Proteome changes in human K562 cells given ten-fold excess cysteine

K562 chronic myeloid leukemia cells were grown for 24 h in medium with ten times the standard cysteine concentration and compared with cells in standard medium. Excess cysteine is normally removed by cysteine dioxygenase 1. That enzyme's stability is governed by the cullin-RING ligase substrate receptor LRRC58.

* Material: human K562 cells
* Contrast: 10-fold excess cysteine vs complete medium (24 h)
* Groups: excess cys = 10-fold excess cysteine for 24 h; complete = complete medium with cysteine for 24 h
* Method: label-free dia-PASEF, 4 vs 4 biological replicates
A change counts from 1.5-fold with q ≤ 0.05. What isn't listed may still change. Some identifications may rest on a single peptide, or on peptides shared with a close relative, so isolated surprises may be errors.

Of 4699 proteins compared, 119 were higher and 100 lower in “excess cys” than in “complete”.

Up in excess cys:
* IFNGR1 (Interferon gamma receptor 1) [P15260] | 7×, 3/3 agree, q=0.05
* MRPL45 (Large ribosomal subunit protein mL45) [Q9BRJ2] | 3.6×, 2/2 agree, q=0.05
* HMGN4 (High mobility group nucleosome-binding domain-containing protein 4) [O00479] | 3.5×, 4/4 agree, q=0.01
* DIS3L2 (DIS3-like exonuclease 2) [Q8IYB7] | 2.7×, 4/4 agree, q=0.01
* FAM193B (Protein FAM193B) [Q96PV7] | 2.6×, 2/2 agree, q=0.03
* TBC1D10B (TBC1 domain family member 10B) [Q4KMP7] | 2.5×, 4/4 agree, q=0.002
* DNAJB4 (DnaJ homolog subfamily B member 4) [Q9UDY4] | 2.4×, 4/4 agree, q=0.0006
* SDHAF2 (Succinate dehydrogenase assembly factor 2, mitochondrial) [Q9NX18] | 2.4×, 4/4 agree, q=0.001
* PPAN (Suppressor of SWI4 1 homolog) [Q9NQ55] | 2.3×, 4/4 agree, q=0.001
* ACBD5 (Acyl-CoA-binding domain-containing protein 5) [Q5T8D3] | 2.3×, 4/4 agree, q=0.05
* OSBPL6 (Oxysterol-binding protein-related protein 6) [Q9BZF3] | 2.3×, 4/4 agree, q=0.008
* CDC27 (Cell division cycle protein 27 homolog) [P30260] | 2.3×, 4/4 agree, q=0.008
* H1-2 (Histone H1.2) [P16403] | 2.2×, 4/4 agree, q=0.04
* REXO4 (RNA exonuclease 4) [Q9GZR2] | 2.1×, 4/4 agree, q=0.002
* LRCH4 (Leucine-rich repeat and calponin homology domain-containing protein 4) [O75427] | 2.1×, 4/4 agree, q=0.01
* TNIK (TRAF2 and NCK-interacting protein kinase) [Q9UKE5] | 2×, 4/4 agree, q=0.001
* SRGAP2 (SLIT-ROBO Rho GTPase-activating protein 2) [O75044] | 2×, 4/4 agree, q=0.009
* MYO6 (Unconventional myosin-VI) [Q9UM54] | 2×, 3/3 agree, q=0.03
* TUBGCP2 (Gamma-tubulin complex component 2) [Q9BSJ2] | 2×, 3/3 agree, q=0.03
* NOP14 (Nucleolar protein 14) [P78316] | 2×, 4/4 agree, q=0.0005
* TAF5 (Transcription initiation factor TFIID subunit 5) [Q15542] | 2×, 4/4 agree, q=0.02
* UFM1 (Ubiquitin-fold modifier 1) [P61960] | 1.9×, 4/4 agree, q=0.002
* BPTF (Nucleosome-remodeling factor subunit BPTF) [Q12830] | 1.9×, 4/4 agree, q=0.03
* WDR37 (WD repeat-containing protein 37) [Q9Y2I8] | 1.9×, 4/4 agree, q=0.03
* TRIP4 (Activating signal cointegrator 1) [Q15650] | 1.9×, 4/4 agree, q=0.002
* NUP42 (Nucleoporin NUP42) [O15504] | 1.9×, 4/4 agree, q=0.004
* CAMK2G (Calcium/calmodulin-dependent protein kinase type II subunit gamma) [Q13555] | 1.9×, 4/4 agree, q=0.002
* YME1L1 (ATP-dependent zinc metalloprotease YME1L1) [Q96TA2] | 1.9×, 4/4 agree, q=0.002
* NOP2 (28S rRNA (cytosine(4447)-C(5))-methyltransferase) [P46087] | 1.9×, 4/4 agree, q=0.0008
* NECAP1 (Adaptin ear-binding coat-associated protein 1) [Q8NC96] | 1.9×, 4/4 agree, q=0.02
* ARID3B (AT-rich interactive domain-containing protein 3B) [Q8IVW6] | 1.8×, 4/4 agree, q=0.002
* C5orf22 (UPF0489 protein C5orf22) [Q49AR2] | 1.8×, 4/4 agree, q=0.005
* SSX2IP (Afadin- and alpha-actinin-binding protein) [Q9Y2D8] | 1.8×, 3/3 agree, q=0.05
* CDC42BPA (Serine/threonine-protein kinase MRCK alpha) [Q5VT25] | 1.8×, 4/4 agree, q=0.004
* LYSMD3 (LysM and putative peptidoglycan-binding domain-containing protein 3) [Q7Z3D4] | 1.8×, 4/4 agree, q=0.04
* ATP6V1B2 (V-type proton ATPase subunit B, brain isoform) [P21281] | 1.8×, 4/4 agree, q=0.0005
* ZNF622 (Cytoplasmic 60S subunit biogenesis factor ZNF622) [Q969S3] | 1.8×, 4/4 agree, q=0.001
* ATAD2B (ATPase family AAA domain-containing protein 2B) [Q9ULI0] | 1.8×, 4/4 agree, q=0.02
* GIT1 (ARF GTPase-activating protein GIT1) [Q9Y2X7] | 1.8×, 4/4 agree, q=0.03
* UHRF1 (E3 ubiquitin-protein ligase UHRF1) [Q96T88] | 1.8×, 4/4 agree, q=0.006
* ARG2 (Arginase-2, mitochondrial) [P78540] | 1.8×, 4/4 agree, q=0.001
* RRP8 (Ribosomal RNA-processing protein 8) [O43159] | 1.8×, 4/4 agree, q=0.001
* LMNA (Prelamin-A/C) [P02545] | 1.8×, 4/4 agree, q=0.001
* MAP1LC3B2/MAP1LC3B (Microtubule-associated protein 1 light chain 3 beta 2) [A6NCE7] | 1.8×, 4/4 agree, q=0.007
* ZNF800 (Zinc finger protein 800) [Q2TB10] | 1.8×, 4/4 agree, q=0.01
* DCAF1 (DDB1- and CUL4-associated factor 1) [Q9Y4B6] | 1.8×, 4/4 agree, q=0.01
* SEC63 (Translocation protein SEC63 homolog) [Q9UGP8] | 1.8×, 4/4 agree, q=0.001
* RAB9A (Ras-related protein Rab-9A) [P51151] | 1.8×, 4/4 agree, q=0.003
* TRAPPC8 (Trafficking protein particle complex subunit 8) [Q9Y2L5] | 1.8×, 4/4 agree, q=0.01
* ARHGAP17 (Rho GTPase-activating protein 17) [Q68EM7] | 1.7×, 4/4 agree, q=0.05
* DKC1 (H/ACA ribonucleoprotein complex subunit DKC1) [O60832] | 1.7×, 4/4 agree, q=0.002
* PTBP1 (Polypyrimidine tract-binding protein 1) [P26599] | 1.7×, 4/4 agree, q=0.001
* PCF11 (Pre-mRNA cleavage complex 2 protein Pcf11) [O94913] | 1.7×, 4/4 agree, q=0.02
* CCAR1 (Cell division cycle and apoptosis regulator protein 1) [Q8IX12] | 1.7×, 4/4 agree, q=0.001
* SPI1 (Transcription factor PU.1) [P17947] | 1.7×, 4/4 agree, q=0.03
* EZH2 (Histone-lysine N-methyltransferase EZH2) [Q15910] | 1.7×, 4/4 agree, q=0.01
* AKAP17A (A-kinase anchor protein 17A) [Q02040] | 1.7×, 4/4 agree, q=0.03
* UBXN4 (UBX domain-containing protein 4) [Q92575] | 1.7×, 4/4 agree, q=0.02
* TOLLIP (Toll-interacting protein) [Q9H0E2] | 1.7×, 4/4 agree, q=0.04
* RASL10B (Ras-like protein family member 10B) [Q96S79] | 1.7×, 4/4 agree, q=0.005
* STX10 (Syntaxin-10) [O60499] | 1.7×, 4/4 agree, q=0.004
* HMOX2 (Heme oxygenase 2) [P30519] | 1.7×, 4/4 agree, q=0.02
* ZMYM4 (Zinc finger MYM-type protein 4) [Q5VZL5] | 1.7×, 3/3 agree, q=0.02
* MEPCE (7SK snRNA methylphosphate capping enzyme) [Q7L2J0] | 1.7×, 4/4 agree, q=0.008
* UPF2 (Regulator of nonsense transcripts 2) [Q9HAU5] | 1.7×, 4/4 agree, q=0.001
* PRDX3 (Thioredoxin-dependent peroxide reductase, mitochondrial) [P30048] | 1.7×, 4/4 agree, q=0.004
* CTDSPL2 (CTD small phosphatase-like protein 2) [Q05D32] | 1.7×, 4/4 agree, q=0.02
* AFF4 (AF4/FMR2 family member 4) [Q9UHB7] | 1.7×, 4/4 agree, q=0.01
* STX12 (Syntaxin-12) [Q86Y82] | 1.6×, 4/4 agree, q=0.002
* FHOD1 (FH1/FH2 domain-containing protein 1) [Q9Y613] | 1.6×, 4/4 agree, q=0.003
* CNOT4 (CCR4-NOT transcription complex subunit 4) [O95628] | 1.6×, 4/4 agree, q=0.02
* C2CD2L (Phospholipid transfer protein C2CD2L) [O14523] | 1.6×, 4/4 agree, q=0.05
* SF3B1 (Splicing factor 3B subunit 1) [O75533] | 1.6×, 4/4 agree, q=0.007
* CDKN1B (Cyclin-dependent kinase inhibitor 1B) [P46527] | 1.6×, 4/4 agree, q=0.009
* VAPA (Vesicle-associated membrane protein-associated protein A) [Q9P0L0] | 1.6×, 4/4 agree, q=0.01
* ATG16L1 (Autophagy-related protein 16-1) [Q676U5] | 1.6×, 4/4 agree, q=0.01
* MTDH (Protein LYRIC) [Q86UE4] | 1.6×, 4/4 agree, q=0.009
* COIL (Coilin) [P38432] | 1.6×, 4/4 agree, q=0.002
* PAK2 (Serine/threonine-protein kinase PAK 2) [Q13177] | 1.6×, 4/4 agree, q=0.001
* BRD7 (Bromodomain-containing protein 7) [Q9NPI1] | 1.6×, 4/4 agree, q=0.02
* ACBD3 (Golgi resident protein GCP60) [Q9H3P7] | 1.6×, 4/4 agree, q=0.001
* NEMF (Ribosome quality control complex subunit NEMF) [O60524] | 1.6×, 4/4 agree, q=0.02
* LMNB2 (Lamin-B2) [Q03252] | 1.6×, 4/4 agree, q=0.001
* FTSJ3 (pre-rRNA 2'-O-ribose RNA methyltransferase FTSJ3) [Q8IY81] | 1.6×, 4/4 agree, q=0.002
* IMMT (MICOS complex subunit MIC60) [Q16891] | 1.6×, 4/4 agree, q=0.05
* NCK1 (SH2/SH3 adapter protein NCK1) [P16333] | 1.6×, 4/4 agree, q=0.002
* LRRC47 (Leucine-rich repeat-containing protein 47) [Q8N1G4] | 1.6×, 4/4 agree, q=0.003
* RBBP6 (E3 ubiquitin-protein ligase RBBP6) [Q7Z6E9] | 1.6×, 4/4 agree, q=0.006
* COG7 (Conserved oligomeric Golgi complex subunit 7) [P83436] | 1.6×, 4/4 agree, q=0.03
* LMNB1 (Lamin-B1) [P20700] | 1.6×, 4/4 agree, q=0.001
* TAF6 (Transcription initiation factor TFIID subunit 6) [P49848] | 1.6×, 4/4 agree, q=0.03
* MATR3 (Matrin-3) [P43243] | 1.6×, 4/4 agree, q=0.007
* CDC5L (Cell division cycle 5-like protein) [Q99459] | 1.6×, 4/4 agree, q=0.003
* NUCKS1 (Nuclear ubiquitous casein and cyclin-dependent kinase substrate 1) [Q9H1E3] | 1.6×, 4/4 agree, q=0.009
* ARID4B (AT-rich interactive domain-containing protein 4B) [Q4LE39] | 1.6×, 4/4 agree, q=0.04
* MORF4L2 (Mortality factor 4-like protein 2) [Q15014] | 1.6×, 4/4 agree, q=0.01
* KRT18 (Keratin, type I cytoskeletal 18) [P05783] | 1.6×, 4/4 agree, q=0.001
* PHIP (PH-interacting protein) [Q8WWQ0] | 1.6×, 4/4 agree, q=0.02
* STX3 (Syntaxin-3) [Q13277] | 1.6×, 4/4 agree, q=0.008
* RBM17 (Splicing factor 45) [Q96I25] | 1.6×, 4/4 agree, q=0.002
* BRD4 (Bromodomain-containing protein 4) [O60885] | 1.6×, 4/4 agree, q=0.003
* FOSB (Protein FosB) [P53539] | 1.6×, 4/4 agree, q=0.02
* BCL2L1 (Bcl-2-like protein 1) [Q07817] | 1.6×, 4/4 agree, q=0.04
* POGZ (Pogo transposable element with ZNF domain) [Q7Z3K3] | 1.6×, 4/4 agree, q=0.04
* PLIN2 (Perilipin-2) [Q99541] | 1.5×, 4/4 agree, q=0.01
* CWC27 (Spliceosome-associated protein CWC27 homolog) [Q6UX04] | 1.5×, 4/4 agree, q=0.003
* STON2 (Stonin-2) [Q8WXE9] | 1.5×, 4/4 agree, q=0.05
* TMPO (Lamina-associated polypeptide 2, isoform alpha) [P42166] | 1.5×, 4/4 agree, q=0.01
* SIN3A (Paired amphipathic helix protein Sin3a) [Q96ST3] | 1.5×, 4/4 agree, q=0.003
* HSPA4L (Heat shock 70 kDa protein 4L) [O95757] | 1.5×, 4/4 agree, q=0.002
* CCDC28A (Coiled-coil domain-containing protein 28A) [Q8IWP9] | 1.5×, 4/4 agree, q=0.009
* SF3A1 (Splicing factor 3A subunit 1) [Q15459] | 1.5×, 4/4 agree, q=0.01
* SRXN1 (Sulfiredoxin-1) [Q9BYN0] | 1.5×, 4/4 agree, q=0.005
* EIF5B (Eukaryotic translation initiation factor 5B) [O60841] | 1.5×, 4/4 agree, q=0.04
* CCNT1 (Cyclin-T1) [O60563] | 1.5×, 4/4 agree, q=0.03
* MANF (Mesencephalic astrocyte-derived neurotrophic factor) [P55145] | 1.5×, 4/4 agree, q=0.001
* PLRG1 (Pleiotropic regulator 1) [O43660] | 1.5×, 4/4 agree, q=0.01
* COX4I1 (Cytochrome c oxidase subunit 4 isoform 1, mitochondrial) [P13073] | 1.5×, 4/4 agree, q=0.003
* ZC3HC1 (Zinc finger C3HC-type protein 1) [Q86WB0] | 1.5×, 4/4 agree, q=0.009

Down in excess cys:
* MT2A (Metallothionein-2) [P02795] | 18×, 4/4 agree, q=2e-05
* NDUFA4 (Cytochrome c oxidase subunit NDUFA4) [O00483] | 5.7×, 3/3 agree, q=0.0008
* CCDC85B (Coiled-coil domain-containing protein 85B) [Q15834] | 3.3×, 3/3 agree, q=0.003
* FOSL1 (Fos-related antigen 1) [P15407] | 3×, 3/3 agree, q=0.002
* FHL2 (Four and a half LIM domains protein 2) [Q14192] | 2.7×, 4/4 agree, q=0.002
* BBLN (Bublin coiled-coil protein) [Q9BUW7] | 2.7×, 4/4 agree, q=0.002
* CXXC5 (CXXC-type zinc finger protein 5) [Q7LFL8] | 2.7×, 2/2 agree, q=0.01
* MRNIP (MRN complex-interacting protein) [Q6NTE8] | 2.7×, 2/2 agree, q=0.03
* PRAME (Melanoma antigen preferentially expressed in tumors) [P78395] | 2.4×, 4/4 agree, q=0.001
* COX19 (Cytochrome c oxidase assembly protein COX19) [Q49B96] | 2.3×, 4/4 agree, q=0.002
* AUNIP (Aurora kinase A- and ninein-interacting protein) [Q9H7T9] | 2.2×, 4/4 agree, q=0.02
* CCDC28B (Coiled-coil domain-containing protein 28B) [Q9BUN5] | 2.2×, 4/4 agree, q=0.001
* PCLAF (PCNA-associated factor) [Q15004] | 2.1×, 4/4 agree, q=0.0005
* CRIPT (Cysteine-rich PDZ-binding protein) [Q9P021] | 2.1×, 4/4 agree, q=0.001
* TCF3 (Transcription factor E2-alpha) [P15923] | 2.1×, 4/4 agree, q=0.001
* ZSCAN26 (Zinc finger and SCAN domain-containing protein 26) [Q16670] | 2.1×, 4/4 agree, q=0.003
* FIZ1 (Flt3-interacting zinc finger protein 1) [Q96SL8] | 2.1×, 4/4 agree, q=0.04
* CDC42EP2 (Cdc42 effector protein 2) [O14613] | 2.1×, 4/4 agree, q=0.03
* BUD31 (Protein BUD31 homolog) [P41223] | 2.1×, 4/4 agree, q=0.01
* CYREN (Cell cycle regulator of non-homologous end joining) [Q9BWK5] | 2.1×, 4/4 agree, q=0.001
* EHD2 (EH domain-containing protein 2) [Q9NZN4] | 2.1×, 2/2 agree, q=0.005
* SH2D2A (SH2 domain-containing protein 2A) [Q9NP31] | 2×, 4/4 agree, q=0.01
* ZNF470 (Zinc finger protein 470) [Q6ECI4] | 2×, 2/2 agree, q=0.03
* MTR (Methionine synthase) [Q99707] | 2×, 4/4 agree, q=0.03
* PPIL2 (RING-type E3 ubiquitin-protein ligase PPIL2) [Q13356] | 2×, 4/4 agree, q=0.005
* JUND (Transcription factor JunD) [P17535] | 2×, 4/4 agree, q=0.002
* BNIP2 (BCL2/adenovirus E1B 19 kDa protein-interacting protein 2) [Q12982] | 2×, 3/3 agree, q=0.04
* CNBP (CCHC-type zinc finger nucleic acid binding protein) [P62633] | 2×, 4/4 agree, q=0.0005
* CUEDC2 (CUE domain-containing protein 2) [Q9H467] | 1.9×, 4/4 agree, q=0.002
* GTSF1 (Gametocyte-specific factor 1) [Q8WW33] | 1.9×, 4/4 agree, q=0.001
* UBXN10 (UBX domain-containing protein 10) [Q96LJ8] | 1.9×, 4/4 agree, q=0.02
* ZKSCAN1 (Zinc finger protein with KRAB and SCAN domains 1) [P17029] | 1.9×, 3/3 agree, q=0.03
* TFAP4 (Transcription factor AP-4) [Q01664] | 1.9×, 4/4 agree, q=0.002
* TIPIN (TIMELESS-interacting protein) [Q9BVW5] | 1.9×, 4/4 agree, q=0.01
* ZNF672 (Zinc finger protein 672) [Q499Z4] | 1.9×, 4/4 agree, q=0.02
* CMC1 (COX assembly mitochondrial protein homolog) [Q7Z7K0] | 1.9×, 4/4 agree, q=0.002
* ZNF646 (Zinc finger protein 646) [O15015] | 1.9×, 4/4 agree, q=0.02
* UBE2T (Ubiquitin-conjugating enzyme E2 T) [Q9NPD8] | 1.9×, 4/4 agree, q=0.02
* CDC45 (Cell division control protein 45 homolog) [O75419] | 1.9×, 4/4 agree, q=0.006
* CBFA2T3 (Protein CBFA2T3) [O75081] | 1.9×, 4/4 agree, q=0.01
* ZNF629 (Zinc finger protein 629) [Q9UEG4] | 1.9×, 4/4 agree, q=0.001
* RRM2 (Ribonucleoside-diphosphate reductase subunit M2) [P31350] | 1.8×, 4/4 agree, q=0.001
* IKZF1 (DNA-binding protein Ikaros) [Q13422] | 1.8×, 4/4 agree, q=0.0006
* KEAP1 (Kelch-like ECH-associated protein 1) [Q14145] | 1.8×, 4/4 agree, q=0.03
* COX6B1 (Cytochrome c oxidase subunit 6B1) [P14854] | 1.8×, 4/4 agree, q=0.004
* MRFAP1 (MORF4 family-associated protein 1) [Q9Y605] | 1.8×, 4/4 agree, q=0.005
* ZNHIT3 (Zinc finger HIT domain-containing protein 3) [Q15649] | 1.8×, 4/4 agree, q=0.01
* RFC5 (Replication factor C subunit 5) [P40937] | 1.7×, 4/4 agree, q=0.005
* RMI2 (RecQ-mediated genome instability protein 2) [Q96E14] | 1.7×, 4/4 agree, q=0.01
* RAD51AP1 (RAD51-associated protein 1) [Q96B01] | 1.7×, 4/4 agree, q=0.03
* NARF (Nuclear prelamin A recognition factor) [Q9UHQ1] | 1.7×, 4/4 agree, q=0.006
* RCHY1 (RING finger and CHY zinc finger domain-containing protein 1) [Q96PM5] | 1.7×, 4/4 agree, q=0.009
* ZNF428 (Zinc finger protein 428) [Q96B54] | 1.7×, 4/4 agree, q=0.004
* CHCHD5 (Coiled-coil-helix-coiled-coil-helix domain-containing protein 5) [Q9BSY4] | 1.7×, 4/4 agree, q=0.004
* ZNF579 (Zinc finger protein 579) [Q8NAF0] | 1.7×, 4/4 agree, q=0.004
* CFAP298 (Cilia- and flagella-associated protein 298) [P57076] | 1.7×, 4/4 agree, q=0.04
* JUP (Junction plakoglobin) [P14923] | 1.7×, 4/4 agree, q=0.04
* MOV10 (Helicase MOV-10) [Q9HCE1] | 1.7×, 4/4 agree, q=0.04
* TRIAP1 (TP53-regulated inhibitor of apoptosis 1) [O43715] | 1.7×, 4/4 agree, q=0.005
* PPT2 (Lysosomal thioesterase PPT2) [Q9UMR5] | 1.7×, 4/4 agree, q=0.02
* RAD18 (E3 ubiquitin-protein ligase RAD18) [Q9NS91] | 1.7×, 4/4 agree, q=0.02
* UBR7 (Putative E3 ubiquitin-protein ligase UBR7) [Q8N806] | 1.6×, 4/4 agree, q=0.02
* ZNF24 (Zinc finger protein 24) [P17028] | 1.6×, 4/4 agree, q=0.008
* PTPN18 (Tyrosine-protein phosphatase non-receptor type 18) [Q99952] | 1.6×, 4/4 agree, q=0.02
* MEX3B (RNA-binding protein MEX3B) [Q6ZN04] | 1.6×, 4/4 agree, q=0.02
* PAPSS1 (Bifunctional 3'-phosphoadenosine 5'-phosphosulfate synthase 1) [O43252] | 1.6×, 4/4 agree, q=0.003
* ELP3 (Elongator complex protein 3) [Q9H9T3] | 1.6×, 4/4 agree, q=0.03
* CCDC32 (Coiled-coil domain-containing protein 32) [Q9BV29] | 1.6×, 4/4 agree, q=0.02
* CMIP (C-Maf-inducing protein) [Q8IY22] | 1.6×, 4/4 agree, q=0.03
* UBR2 (E3 ubiquitin-protein ligase UBR2) [Q8IWV8] | 1.6×, 4/4 agree, q=0.04
* RPL37A (Large ribosomal subunit protein eL43) [P61513] | 1.6×, 4/4 agree, q=0.02
* KDM1A (Lysine-specific histone demethylase 1A) [O60341] | 1.6×, 4/4 agree, q=0.008
* ZMYM3 (Zinc finger MYM-type protein 3) [Q14202] | 1.6×, 4/4 agree, q=0.03
* RPL13A (Large ribosomal subunit protein uL13) [P40429] | 1.6×, 4/4 agree, q=0.01
* RPL10 (Large ribosomal subunit protein uL16) [P27635] | 1.6×, 4/4 agree, q=0.005
* COA4 (Cytochrome c oxidase assembly factor 4 homolog, mitochondrial) [Q9NYJ1] | 1.6×, 4/4 agree, q=0.008
* UBL5 (Ubiquitin-like protein 5) [Q9BZL1] | 1.6×, 4/4 agree, q=0.01
* POLD2 (DNA polymerase delta subunit 2) [P49005] | 1.6×, 4/4 agree, q=0.04
* CDC25C (M-phase inducer phosphatase 3) [P30307] | 1.6×, 4/4 agree, q=0.01
* MAP7D3 (MAP7 domain-containing protein 3) [Q8IWC1] | 1.6×, 4/4 agree, q=0.02
* CTNNBIP1 (Beta-catenin-interacting protein 1) [Q9NSA3] | 1.6×, 4/4 agree, q=0.02
* LACTB2 (Endoribonuclease LACTB2) [Q53H82] | 1.6×, 4/4 agree, q=0.05
* COA5 (Cytochrome c oxidase assembly factor 5) [Q86WW8] | 1.6×, 4/4 agree, q=0.03
* RBIS (Ribosomal biogenesis factor) [Q8N0T1] | 1.6×, 4/4 agree, q=0.03
* DDX5 (Probable ATP-dependent RNA helicase DDX5) [P17844] | 1.6×, 4/4 agree, q=0.008
* TESC (Calcineurin B homologous protein 3) [Q96BS2] | 1.6×, 4/4 agree, q=0.04
* INIP (SOSS complex subunit C) [Q9NRY2] | 1.5×, 4/4 agree, q=0.01
* NOTCH1 (Neurogenic locus notch homolog protein 1) [P46531] | 1.5×, 4/4 agree, q=0.03
* MAZ (Myc-associated zinc finger protein) [P56270] | 1.5×, 4/4 agree, q=0.001
* TRIM44 (Tripartite motif-containing protein 44) [Q96DX7] | 1.5×, 4/4 agree, q=0.03
* ZNF595 (Zinc finger protein 595) [Q8IYB9] | 1.5×, 4/4 agree, q=0.01
* OXCT1 (Succinyl-CoA:3-ketoacid coenzyme A transferase 1, mitochondrial) [P55809] | 1.5×, 4/4 agree, q=0.01
* HMBS (Porphobilinogen deaminase) [P08397] | 1.5×, 4/4 agree, q=0.01
* ACO2 (Aconitate hydratase, mitochondrial) [Q99798] | 1.5×, 4/4 agree, q=0.009
* VARS1 (Valine--tRNA ligase) [P26640] | 1.5×, 4/4 agree, q=0.01
* JUNB (Transcription factor JunB) [P17275] | 1.5×, 4/4 agree, q=0.04
* ABCF2 (ATP-binding cassette sub-family F member 2) [Q9UG63] | 1.5×, 4/4 agree, q=0.02
* TWSG1 (Twisted gastrulation protein homolog 1) [Q9GZX9] | 1.5×, 4/4 agree, q=0.02
* FN3K (Fructosamine-3-kinase) [Q9H479] | 1.5×, 4/4 agree, q=0.05
* KDM5C (Lysine-specific demethylase 5C) [P41229] | 1.5×, 2/2 agree, q=0.03

Metallothionein MT2A falls most strongly (about 18-fold), followed by the cytochrome c oxidase subunit NDUFA4 and CCDC85B. The assembly factor COX19 also falls, but by a smaller 2.3-fold. The proteins that increase share no obvious pathway; the largest rise is in the interferon-gamma receptor IFNGR1. Cysteine dioxygenase 1 is not among the changed proteins in this line.